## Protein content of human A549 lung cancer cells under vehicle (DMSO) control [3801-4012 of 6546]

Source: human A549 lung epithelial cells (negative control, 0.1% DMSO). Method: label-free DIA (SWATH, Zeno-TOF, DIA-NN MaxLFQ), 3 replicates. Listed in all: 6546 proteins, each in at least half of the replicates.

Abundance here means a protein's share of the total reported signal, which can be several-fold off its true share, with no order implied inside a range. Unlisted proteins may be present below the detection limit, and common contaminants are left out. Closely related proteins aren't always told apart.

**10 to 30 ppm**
• ABHD11
• ABI2
• ACAD10
• ACADS
• ACBD6
• ACTR1B
• ADAM17
• AKAP8L
• ANAPC1
• ANK3
• ANKLE2
• AP1S2
• APOOL
• APP
• ARAP1
• ARHGEF7
• ARL6
• AS3MT
• ATP5MK
• ATXN2
• ATXN3
• AURKA
• B3GAT3
• BANF1
• BCAM
• BOD1L1
• BPGM
• BRAT1
• C2orf69
• CAMK1D
• CCDC90B
• CCNH
• CD99
• CEP170
• CKAP2
• CLGN
• COG3
• COG8
• COMMD7
• COMTD1
• COQ7
• COQ8A
• COX5A
• CPSF4
• CRYM
• CRYZL1
• CST3
• CTDNEP1
• CTTNBP2NL
• CXorf38
• DDX51
• DHX16
• DYNLRB1
• EP300
• EPM2AIP1
• EPS8L3
• ERBB2
• ERGIC2
• FAM98C
• FANCG
• FBLIM1
• GALC
• GGPS1
• GLTP
• GLUL
• GNPDA2
• GOLGA2
• GPATCH8
• GPX1
• GRN
• GTF2E1
• HAUS6
• HIKESHI
• HNF4A
• HNMT
• HPS3
• HSPA12A
• IGSF3
• IMPA2
• INTS10
• IPO11
• ITPRID2
• IVD
• KANK2
• KCNAB2
• KIF2C
• KRAS
• LAMTOR2
• LANCL2
• LRSAM1
• LSM14B
• LUC7L
• LZTFL1
• MAOA
• MAP3K2
• MAP3K4
• MBLAC2
• MEPCE
• METTL5
• MFSD5
• MOB2
• MOCS2
• MON1B
• MPG
• MRPL58
• MXRA7
• NCOA3
• NDC1
• NDUFAF5
• NECAP1
• NELFB
• NFATC2IP
• NOL8
• NSL1
• NT5C3B
• NUB1
• NUCB2
• NUDT19
• PARD3
• PCM1
• PDCL
• PEX5
• PGGT1B
• PHC2
• PHRF1
• PIP5K1A
• PLCG1
• PLEKHA1
• PLEKHA5
• PLGRKT
• PML
• PMM1
• PNPLA8
• PODXL
• POFUT2
• POGLUT1
• POLR2G
• POP1
• PPP6R1
• PSMB9
• PTCD1
• PTDSS1
• PTP4A2
• RAB1B
• RAB23
• RAB33B
• RABEPK
• RALBP1
• RCN2
• REEP4
• RIC8B
• RICTOR
• RMDN3
• RNF126
• RNF13
• RNF214
• RRP15
• RTF2
• RTL8A
• RWDD4
• SCFD2
• SCRN2
• SDAD1
• SERINC1
• SERPINB8
• SFXN4
• SGTB
• SH3BGRL2
• SH3BGRL3
• SHKBP1
• SLC47A1
• SLC52A2
• SMC5
• SMOC1
• SNX8
• STAU2
• STK4
• STRIP1
• STRN4
• SUN1
• SYNE2
• TBC1D22A
• TDRKH
• TERF2
• TMEM165
• TMEM192
• TOE1
• TRABD
• TRAF3
• TRIM21
• TRIM32
• TRIM56
• TTC38
• TTC4
• TTYH3
• UBE2L6
• UBXN2B
• UEVLD
• UHRF1
• UNC13D
• UNG
• UPF2
• VMA12
• VPS26B
• VPS26C
• WASHC2C
• WDR74
• XPC
• XPR1
• YIF1B
• YIPF5
• ZC3H13